## Metabolites in mouse bone marrow LSK hematopoietic stem and progenitor cells after 5-fluorouracil treatment

Lin− Sca1+ c-Kit+ (LSK) hematopoietic stem and progenitor cells were sorted from the bone marrow of wild-type mice treated with 5-fluorouracil for 14 days, then extracted in 80% methanol and measured with a targeted panel of polar metabolites. 5-fluorouracil kills cycling blood cells, and the marrow's recovery pushes normally quiescent stem cells into proliferation. The wider study asks how the amino-acid-sensing kinase GCN2, which phosphorylates eIF2α to restrain protein synthesis, shapes stem cell metabolism under these conditions; these cells are the wild-type reference.

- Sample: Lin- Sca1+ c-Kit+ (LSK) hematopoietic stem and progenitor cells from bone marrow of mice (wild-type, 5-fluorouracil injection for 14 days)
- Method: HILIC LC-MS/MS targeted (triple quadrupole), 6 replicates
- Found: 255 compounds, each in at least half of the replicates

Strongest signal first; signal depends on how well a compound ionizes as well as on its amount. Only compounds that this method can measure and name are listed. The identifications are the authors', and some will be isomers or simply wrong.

Taurine; Betaine; Choline; Acetylcarnitine; Carnitine; Phosphorylcholine; Xanthine; Dimethylglycine; Glycerophosphocholine; Creatine; Hypoxanthine; Leucine or Isoleucine; AMP.
Nicotinamide; Proline; 4-Hydroxybenzoic acid; Glutamic acid; Arginine; Citric acid; Inosine; Betaine aldehyde; Cytosine; Histidine; Urea; Cytidine; Pyrophosphate.
2-Oxoglutaric acid; Thymine; 5'-Methylthioadenosine; Tryptophan; N-Acetylalanine; Quinolinic acid; Methylhistidine; Nicotinic acid; Phenylalanine; Methylmalonic acid; 2-Aminooctanoic acid; Ascorbic acid; 1-Methylnicotinamide.
Succinic acid; Malic acid; Pipecolic acid; NG,NG-Dimethylarginine; Cholesterol sulfate; Alanine; GABA; Citraconic acid; Thiamine; 2,3-Dihydroxybenzoic acid; Glycerol 3-phosphate; Creatinine; IMP.
myo-Inositol; Adenosine; Ethanolamine; Glutamine; Aspartic acid; Lactic acid; Homoserine; UDP-N-acetylglucosamine; Biotin; Methionine; N6-Acetyllysine; Maleic acid; Acetyllysine.
2-Hydroxyglutaric acid; Ornithine; Citrulline; 4-Pyridoxic acid; Glutathione disulfide; Threonine; UDP-glucose; Fructose 1,6-bisphosphate; 1-Methyladenosine; Glutathione; Oxaloacetic acid; N-Acetylglutamine; Sarcosine.
Guanidoacetic acid; 6-Phosphoglucono-1,5-lactone; Uridine; GMP; Anthranilic acid; Aminoadipic acid; Orotic acid; CDP-choline; Fumaric acid; Tyrosine; UMP; Deoxyribose 5-phosphate; Imidazoleacetic acid.
Glucose 1-phosphate; CMP; Pantothenic acid; AICAR; 6-Phosphogluconic acid; S-Adenosylhomocysteine; CDP-ethanolamine; Dihydroorotic acid; Kynurenic acid; Uric acid; Allantoin; S-Methylcysteine; Citramalic acid.
Sedoheptulose 1,7-bisphosphate; FAD; Valine; Indole-3-carboxylic acid; Asparagine; 3-Phosphoglyceric acid; Pyruvic acid; Dihydroxyacetone phosphate; 1,3-Bisphosphoglyceric acid; 3-Methylphenylacetic acid; N-Acetylglucosamine 1-phosphate; Xanthosine; Ribose phosphate.
Pyroglutamic acid; 7-Methylguanosine; Allantoic acid; Orotidine 5'-monophosphate; Xanthurenic acid; Phosphoenolpyruvic acid; Cysteine; Erythrose 4-phosphate; 2-Deoxyglucose 6-phosphate; Phenylpyruvic acid; N-Acetylornithine; S-Adenosylmethionine; Methionine sulfoxide.
dAMP; Deoxyinosine; Glycolic acid; Hydroxyphenylacetic acid; dGDP; Deoxyuridine; CDP; Gluconic acid; Imidazole; Guanosine; N-Acetylglutamic acid; Hydroxyproline; 2-Oxobutanoic acid.
N-Acetylputrescine; Octulose phosphate; Dephospho-CoA; O-Acetylserine; Atrolactic acid; ADP; Isocitric acid; Hydroxyphenylpyruvic acid; Octulose 1,8-bisphosphate; Glyoxylic acid; Hexose phosphate; Taurodeoxycholic acid; NMN.
UDP-glucuronic acid; Indole; Deoxycholic acid; N-Acetylglucosamine; Uracil; Spermidine; 2-Dehydrogluconic acid; Thymidine; 3-Methylthiopropionic acid; Argininosuccinic acid; Guanine; Fructose 6-phosphate; dUMP.
Serine; 2-Oxo-4-methylthiobutanoic acid; Glyceric acid; Thiamine pyrophosphate; Pyridoxine; Purine; Geranyl pyrophosphate; Cholic acid; PRPP; Gluconolactone; Acetoacetic acid; CoA; Phosphoserine.
ADP-glucose; Phenyllactic acid; cAMP; 4-Aminobenzoic acid; Adenosine 5'-phosphosulfate; Homocysteic acid; UDP; Glucose 6-phosphate; GTP; Spermine; Farnesyl pyrophosphate; 5-Methyltetrahydrofolic acid; IDP.
Acetyl-CoA; 2,3-Bisphosphoglyceric acid; ATP; UTP; Glyceraldehyde 3-phosphate; Glucaric acid; Deoxyadenosine; GDP; Thiamine monophosphate; dGTP; dGMP; Histidinol; NADPH.
dCMP; NADP+; Deoxyguanosine; Glucosamine; N-Carbamoylaspartic acid; Glycine; dCDP; CTP; Lysine; 2-Oxohexanoic acid; Homocysteine; 2-Oxoisovaleric acid; Aconitic acid.
Kynurenine; Cystine; 5-Methoxytryptophan; Lipoic acid; NAD+; FMN; Succinyl-CoA or Methylmalonyl-CoA; dATP; S-Ribosyl-homocysteine; HMG-CoA or Cyclic di-GMP or Butyryl-CoA; dCTP; 3-Hydroxybutyryl-CoA; dTTP.
dUTP; dTDP; 7,8-Dihydrofolic acid; Acadesine; Xanthylic acid; Pyridoxamine; S-Adenosylmethioninamine; dTMP; Diiodothyronine; Succinyl-CoA; Glucosamine 1-phosphate; Folic acid; NADH.
Riboflavin; Hydroxyisocaproic acid; Acetoacetyl-CoA; Cystathionine; Propionyl-CoA; Malonyl-CoA; Glucosamine 6-phosphate; Adenine.

Taurine leads the list, followed by betaine, choline, acetylcarnitine and carnitine. These are osmolytes, choline-pathway metabolites and carriers of fatty acids into mitochondria. Signal in a targeted panel depends on how well each compound ionizes, so ranks across different compounds are approximate; labile cofactors such as ATP, NADH and acyl-CoAs sit near the bottom, which probably reflects their instability and detection rather than low cellular amounts.